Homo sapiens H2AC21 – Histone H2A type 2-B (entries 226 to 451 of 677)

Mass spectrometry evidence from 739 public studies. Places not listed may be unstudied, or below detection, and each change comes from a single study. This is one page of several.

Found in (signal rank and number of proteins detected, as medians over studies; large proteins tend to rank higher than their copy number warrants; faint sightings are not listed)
• sonicate fluid [no. 600 of 2700 (1 study)]
• peripheral blood AML blasts [no. 870 of 5500 (1 study)]
• entorhinal cortex [no. 820 of 4800 (1 study)]
• MelJuSo cells [no. 990 of 6700 (1 study)]
• Huh7 cells [no. 1000 of 7500 (6 studies, 910 to 3500)]
• intervertebral disc (Homo sapiens with Mycobacterium tuberculosis) [no. 450 of 1400 (1 study)]
• SET-2 cells [no. 940 of 5900 (1 study)]
• PL-21 cells [no. 930 of 5700 (1 study)]
• HEL92.1.7 cells [no. 940 of 5800 (1 study)]
• RPTEC/TERT1 cells [no. 780 of 4000 (1 study)]
• NB4 cells [no. 960 of 6000 (1 study)]
• U-87 MG cells [no. 1100 of 7400 (3 studies, 9 to 1600)]
• premotor cortex [no. 780 of 3700 (1 study)]
• HK-2 cells [no. 880 of 4600 (2 studies, 570 to 1200)]
• EOL-1 cells [no. 990 of 5900 (1 study)]
• OCI cells [no. 700 of 2900 (1 study)]
• iPSC-derived macrophages [no. 950 of 5300 (3 studies, 1 to 1300)]
• MM6 cells [no. 1000 of 5900 (1 study)]
• SK-MEL-28 cells [no. 740 of 3100 (1 study)]
• SK-N-SH cells (Homo sapiens with West Nile virus) [no. 760 of 3200 (1 study)]
• ME-1 cells [no. 1000 of 5800 (1 study)]
• heart [no. 890 of 4200 (3 studies, 140 to 1400)]
• HPAC cells [no. 620 of 2000 (1 study)]
• DKFZ-BT40 cells [no. 1000 of 5600 (1 study)]
• brainstem organoids [no. 760 of 3000 (1 study)]
• perirhinal cortex [no. 970 of 4900 (1 study)]
• GAMG cells [no. 1200 of 7400 (1 study)]
• AML blasts [no. 990 of 5000 (1 study)]
• ovarian tumor [no. 1200 of 7300 (3 studies, 82 to 1600)]
• HCT116 cells [no. 1100 of 6100 (16 studies, middle half 300 to 3200)]
• RKO cells [no. 1100 of 5700 (4 studies, 490 to 3100)]
• Ramos cells [no. 1100 of 6600 (3 studies, 600 to 1300)]
• A549 cells [no. 1200 of 7200 (15 studies, middle half 570 to 2400)]
• CD34+ bone marrow cells [no. 920 of 4100 (1 study)]
• aortic smooth muscle cells [no. 1000 of 5300 (1 study)]
• MIA PaCa-2 cells [no. 910 of 4000 (6 studies, 9 to 1600)]
• THP-1 cells (Homo sapiens with Semliki Forest virus) [no. 1000 of 4900 (1 study)]
• RH36 cells [no. 960 of 4300 (1 study)]
• hippocampus [no. 1000 of 4700 (2 studies, 940 to 1100)]
• Hs 766T cells [no. 670 of 2100 (1 study)]
• Ishikawa cells [no. 1200 of 6800 (1 study)]
• SD-1 cells [no. 1100 of 5700 (1 study)]
• THP-1 macrophages [no. 840 of 3200 (7 studies, 320 to 3500)]
• SK-N-BE(2) cells [no. 1100 of 5600 (1 study)]
• cortical plate [no. 760 of 2600 (1 study)]
• microglia [no. 1300 of 7200 (1 study)]
• HPAF-II cells [no. 1100 of 4900 (1 study)]
• iPSC-derived midbrain dopaminergic neurons [no. 1200 of 6800 (2 studies, 81 to 2400)]
• ascending colon [no. 720 of 2300 (1 study)]
• KG-1a cells [no. 1200 of 6000 (1 study)]
• gingival crevicular fluid [no. 450 of 880 (1 study)]
• LNCaP AI cells [no. 1300 of 6700 (1 study)]
• cholangiocytes [no. 1300 of 7500 (1 study)]
• SK-N-SH cells [no. 880 of 3300 (1 study)]
• skin fibroblasts [no. 1100 of 5000 (4 studies, 300 to 1600)]
• KYSE-270 cells [no. 1400 of 8300 (1 study)]
• muscle-tendon tissue [no. 860 of 3000 (1 study)]
• spleen [no. 890 of 3200 (1 study)]
• SK-N-BE(2) cells (Homo sapiens with Human alphaherpesvirus 3) [no. 1200 of 5600 (1 study)]
• KG-1 cells [no. 1200 of 6000 (1 study)]
• PLB-985 cells [no. 1200 of 5900 (1 study)]
• MV4-11 cells [no. 1300 of 6300 (4 studies, 9 to 2300)]
• bronchoalveolar lavage fluid [no. 490 of 910 (1 study)]
• SK-N-SH cells (Homo sapiens with Japanese encephalitis virus) [no. 930 of 3200 (1 study)]
• hTERT RPE-1 cells [no. 1500 of 7800 (2 studies, 8 to 2900)]
• cartilage chondrocytes [no. 920 of 3100 (1 study)]
• skin-derived mast cells [no. 1100 of 4100 (1 study)]
• memory T cells [no. 1300 of 5500 (1 study)]
• CHLA-266 cells [no. 900 of 2700 (1 study)]
• SW620 cells [no. 1500 of 7200 (2 studies, 150 to 2800)]
• SU.86.86 cells [no. 1500 of 7900 (1 study)]
• left ventricle [no. 1400 of 6200 (3 studies, 270 to 1400)]
• brain microvascular endothelial cells [no. 1300 of 5300 (3 studies, 280 to 2200)]
• SK-MEL-239 cells [no. 1200 of 4700 (1 study)]
• DKFZ-BT66 cells [no. 1300 of 5700 (1 study)]
• U251 cells [no. 1300 of 5700 (2 studies, 1100 to 1500)]
• iPS cells [no. 1200 of 4300 (3 studies, 1200 to 1500)]
• renal proximal tubular epithelial cells (Homo sapiens with BK polyomavirus) [no. 1400 of 6400 (1 study)]
• OCI-AML3 cells [no. 1300 of 5200 (2 studies, 780 to 1800)]
• gastric tumor stroma [no. 700 of 1500 (1 study)]
• craniopharyngioma [no. 1100 of 3600 (1 study)]
• HFF-1 cells [no. 1500 of 7200 (2 studies, 81 to 3000)]
• iPSC-derived neurons [no. 1400 of 5600 (4 studies, 43 to 3100)]
• renal proximal tubular epithelial cells [no. 1500 of 6400 (1 study)]
• embryonic stem cells [no. 1500 of 6200 (2 studies, 780 to 2100)]
• skeletal muscle [no. 950 of 2600 (6 studies, 460 to 2400)]
• intervertebral disc [no. 700 of 1400 (1 study)]
• glomerulus [no. 800 of 1800 (1 study)]
• frontal cortex [no. 1100 of 3500 (2 studies, 150 to 2100)]
• Hep3B2.1-7 cells [no. 1600 of 6600 (1 study)]
• iPSC-derived microglia [no. 1600 of 6700 (2 studies, 210 to 2900)]
• BeWo b30 cells [no. 1200 of 4000 (1 study)]
• T-ALL cells [no. 1300 of 4800 (2 studies, 1200 to 1500)]
• liver [no. 1400 of 5400 (8 studies, middle half 1200 to 1800)]
• mitral valve [no. 1100 of 3000 (1 study)]
• naive T cells [no. 1500 of 5400 (1 study)]
• MD55A3 cells [no. 1800 of 7700 (1 study)]
• tear fluid [no. 990 of 2400 (4 studies, 160 to 1600)]
• MDA-MB-231 cells [no. 1500 of 5200 (18 studies, middle half 410 to 2800)]
• Calu-3 cells (Homo sapiens with Severe acute respiratory syndrome coronavirus 2) [no. 1600 of 5700 (2 studies, 2 to 3100)]
• colon goblet cells [no. 1700 of 6800 (1 study)]
• UM-UC-3 cells [no. 1400 of 4100 (2 studies, 1100 to 1600)]
• BJ-5ta cells [no. 1700 of 6400 (1 study)]
• carotid atherosclerotic plaque [no. 1400 of 4400 (1 study)]
• U2OS cells [no. 1800 of 6700 (8 studies, middle half 420 to 2300)]
• VM-Cub-1 cells [no. 1100 of 2400 (1 study)]
• SIG-M5 cells [no. 1700 of 5800 (1 study)]
• meibomian gland carcinoma cells [no. 1400 of 3800 (1 study)]
• neuroblastoma cells [no. 1400 of 3800 (1 study)]
• bone marrow mesenchymal stem cells [no. 1400 of 4000 (1 study)]
• pancreatic neuroendocrine neoplasm [no. 1900 of 7000 (1 study)]
• AML cells [no. 1700 of 5200 (2 studies, 79 to 3200)]
• olfactory bulb [no. 1300 of 3300 (1 study)]
• astrocytes [no. 1600 of 4800 (2 studies, 320 to 2900)]
• MO3.13 cells [no. 970 of 1700 (1 study)]
• glioblastoma stem cells [no. 1400 of 3400 (1 study)]
• dermal fibroblasts [no. 1800 of 5700 (6 studies, 620 to 3100)]
• tumor pericytes [no. 1800 of 5600 (1 study)]
• iPSC-derived cardioids [no. 1600 of 4600 (1 study)]
• BxPC-3 cells [no. 1000 of 1900 (2 studies, 160 to 1900)]
• trophoblast stem cells [no. 1700 of 5200 (2 studies, 660 to 2800)]
• white matter [no. 1700 of 5200 (2 studies, 17 to 3500)]
• HPNE cells [no. 1700 of 4900 (1 study)]
• AC16 cells (Homo sapiens with Severe acute respiratory syndrome coronavirus 2) [no. 1600 of 4400 (1 study)]
• pheochromocytoma cells [no. 1500 of 3600 (1 study)]
• ChiPS4 cells [no. 1500 of 3900 (1 study)]
• H1688 cells [no. 1100 of 2200 (1 study)]
• bone marrow plasma cells [no. 1700 of 4900 (2 studies, 490 to 3000)]
• bile [no. 1100 of 2000 (2 studies, 930 to 1300)]
• induced neurons [no. 2000 of 6800 (4 studies, 870 to 4600)]
• N/TERT-1 keratinocytes [no. 2000 of 6900 (1 study)]
• U937 cells [no. 1800 of 5400 (6 studies, 370 to 4200)]
• glioblastoma cells [no. 1500 of 3600 (5 studies, 5 to 6700)]
• peripheral blood mononuclear cells [no. 1900 of 5500 (4 studies, 210 to 3400)]
• stem cell-derived cerebral organoids [no. 1900 of 5600 (1 study)]
• meningioma [no. 1200 of 2100 (1 study)]
• SKOV3-IP1 cells [no. 2000 of 6300 (1 study)]
• hippocampal graft (Homo sapiens with Mus musculus) [no. 2200 of 7600 (1 study)]
• SW1710 cells [no. 1300 of 2500 (1 study)]
• Tig120 fibroblasts [no. 1500 of 3500 (1 study)]
• H9 embryonic stem cells [no. 1700 of 4600 (1 study)]
• stem cell-derived cardiomyocyte aggregates [no. 1600 of 4000 (1 study)]
• astrocytes (Homo sapiens with Human immunodeficiency virus 1 with Severe acute respiratory syndrome coronavirus 2) [no. 1900 of 5600 (1 study)]
• HSMM-C3 cells [no. 1700 of 4100 (1 study)]
• urinary bladder [no. 1000 of 1600 (1 study)]
• dental plaque (microbial community with Homo sapiens) [no. 1300 of 2500 (1 study)]
• Caco-2 cells [no. 2000 of 5900 (2 studies, 1300 to 2700)]
• T47D cells [no. 2000 of 5700 (4 studies, 200 to 4500)]
• RERF-LC-KJ cells [no. 1500 of 3300 (1 study)]
• kidney cortex [no. 1800 of 4600 (2 studies, 1500 to 2100)]
• alveolar type 2 epithelial cells [no. 1400 of 2600 (1 study)]
• temporal cortex [no. 2000 of 5300 (1 study)]
• peripheral blood leukocytes [no. 1800 of 4100 (1 study)]
• SNU-423 cells [no. 2300 of 6600 (1 study)]
• WM-266-4 cells [no. 1400 of 2500 (1 study)]
• keratinocytes [no. 1800 of 4200 (5 studies, 8 to 2600)]
• N/TERT keratinocytes [no. 1900 of 4700 (1 study)]
• HepaRG cells [no. 1400 of 2200 (1 study)]
• BT-474 cells [no. 2300 of 6100 (3 studies, 310 to 2700)]
• HBLAK cells [no. 1400 of 2400 (1 study)]
• Caco-2 cells (Homo sapiens with Severe acute respiratory syndrome coronavirus 2) [no. 2100 of 5200 (3 studies, 780 to 2500)]
• lung microvascular endothelial cells [no. 2000 of 4600 (1 study)]
• dorsolateral prefrontal cortex [no. 1600 of 2800 (1 study)]
• melanoma [no. 2600 of 7300 (3 studies, 120 to 3200)]
• ABC-1 cells [no. 1800 of 3300 (1 study)]
• oral squamous cell carcinoma [no. 2100 of 4600 (1 study)]
• ovarian clear cell carcinoma cells [no. 2400 of 6100 (1 study)]
• urine [no. 1500 of 2300 (1 study)]
• A549 cells (Homo sapiens with Human adenovirus C serotype 5) [no. 2300 of 5600 (1 study)]
• substantia nigra [no. 2200 of 5000 (2 studies, 1100 to 3300)]
• Calu-3 cells [no. 2700 of 7400 (1 study)]
• dermal lymphatic endothelial cells [no. 2200 of 4600 (1 study)]
• Hs 578T cells [no. 2400 of 5800 (1 study)]
• pericytes (Homo sapiens with Human immunodeficiency virus 1 with Severe acute respiratory syndrome coronavirus 2) [no. 2600 of 6500 (1 study)]
• embryoid bodies [no. 2800 of 7200 (1 study)]
• 293T cells (Homo sapiens with Severe acute respiratory syndrome coronavirus 2) [no. 2800 of 7600 (1 study)]
• pancreatic cancer cell lines [no. 1900 of 3500 (1 study)]
• medulloblastoma [no. 3000 of 8200 (1 study)]
• astrocytes (Homo sapiens with Severe acute respiratory syndrome coronavirus 2) [no. 2500 of 5600 (1 study)]
• medulloblastoma tumor [no. 3000 of 8300 (1 study)]
• low-grade serous ovarian carcinoma cell lines [no. 2500 of 5500 (1 study)]
• luminal progenitor cells [no. 2600 of 5800 (1 study)]
• 92-1 cells [no. 1800 of 2900 (1 study)]
• OE33 cells [no. 2500 of 5500 (1 study)]
• MDA-MB-231-LM2 cells [no. 2500 of 5600 (1 study)]
• prefrontal cortex [no. 3100 of 8500 (1 study)]
• A549 cells (Homo sapiens with Simian adenovirus Y25 with Severe acute respiratory syndrome coronavirus 2) [no. 2800 of 6400 (1 study)]
• Huh7 cells (Homo sapiens with MERS coronavirus) [no. 2900 of 6900 (1 study)]
• HK-2 cells (Homo sapiens with Severe acute respiratory syndrome coronavirus 2) [no. 2300 of 4300 (1 study)]
• 293T cells [no. 3000 of 7600 (1 study)]
• NCI-H1568 cells [no. 3000 of 7200 (1 study)]
• pericytes (Homo sapiens with Severe acute respiratory syndrome coronavirus 2) [no. 2900 of 6500 (1 study)]
• TEX cells [no. 2900 of 6800 (1 study)]
• THP-1 macrophages (Homo sapiens with Vaccinia virus) [no. 3000 of 7200 (1 study)]
• metastatic pancreatic ductal adenocarcinoma tumor [no. 3000 of 7000 (1 study)]
• proximal tubular epithelial cells [no. 2900 of 6400 (1 study)]
• OKF6/TERT1 cells [no. 2400 of 4100 (1 study)]
• acute myeloid leukemia cells [no. 2400 of 4300 (1 study)]
• BT-549 cells [no. 3100 of 7000 (3 studies, 210 to 4200)]
• HT-1080 cells [no. 3000 of 6600 (2 studies, 800 to 5300)]
• COR-L24 cells [no. 3400 of 8500 (1 study)]
• mesenchymal stem cells [no. 3100 of 6900 (2 studies, 3000 to 3200)]
• cardiac microtissue [no. 2200 of 3300 (1 study)]
• UPMM3 cells [no. 2200 of 3200 (1 study)]
• ARPE-19 cells [no. 3100 of 6600 (2 studies, 580 to 5600)]
• nasal mucosa [no. 2400 of 4000 (1 study)]
• monocyte-derived mature dendritic cells [no. 2400 of 3900 (1 study)]
• OECM-1 cells [no. 3100 of 6700 (1 study)]
• MDA-MB-468 cells [no. 2900 of 5600 (3 studies, 1300 to 4200)]
• SW480 and SW620 cells [no. 2400 of 3700 (1 study)]
• Huh7 cells (Homo sapiens with Severe acute respiratory syndrome coronavirus 2) [no. 3000 of 5900 (2 studies, 2800 to 3300)]
• monocyte-derived mature dendritic cells (Homo sapiens with Human alphaherpesvirus 1) [no. 2500 of 3900 (1 study)]
• mature monocyte-derived dendritic cells [no. 2400 of 3800 (1 study)]
• OCI-Ly1 cells [no. 3500 of 7900 (1 study)]
• C3A cells [no. 2300 of 3400 (1 study)]
• SUM159PT cells [no. 3000 of 5600 (3 studies, 2100 to 3800)]
• C-28/I2 cells [no. 2500 of 3800 (1 study)]
• HFFF-TERT fibroblasts [no. 3400 of 6900 (2 studies, 2400 to 4400)]
• LM2 cells [no. 3500 of 7400 (1 study)]
• placenta barrier model [no. 3400 of 7000 (1 study)]
• mature monocyte-derived dendritic cells (Homo sapiens with human herpesvirus 2) [no. 2600 of 3800 (1 study)]
• pericytes [no. 3400 of 6500 (1 study)]
• BT-20 cells [no. 3800 of 8100 (1 study)]
• iPSC-derived neuronal cells [no. 3700 of 7600 (1 study)]
• pancreatic tumor [no. 3800 of 8200 (2 studies, 2900 to 4700)]
• induced hepatocytes [no. 3200 of 5900 (1 study)]